== A0A1D5PNX5 (Granulin precursor) in Gallus gallus ==

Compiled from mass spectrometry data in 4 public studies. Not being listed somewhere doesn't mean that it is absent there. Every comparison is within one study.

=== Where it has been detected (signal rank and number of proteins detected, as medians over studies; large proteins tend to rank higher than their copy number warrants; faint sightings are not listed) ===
- midbrain	rank 2600 of 5800 (1 study)
- DT40 cells	rank 3400 of 6100 (1 study)
- bursa of Fabricius (Gallus gallus with Reticuloendotheliosis virus)	rank 3800 of 5600 (1 study)

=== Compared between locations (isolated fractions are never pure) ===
- migrasomes (collagen) vs cell body, in Gallus gallus embryo cells: 2.6× higher (n=3)
- migrasomes (trypsin) vs cell body, in Gallus gallus embryo cells: 2.7× higher (n=2)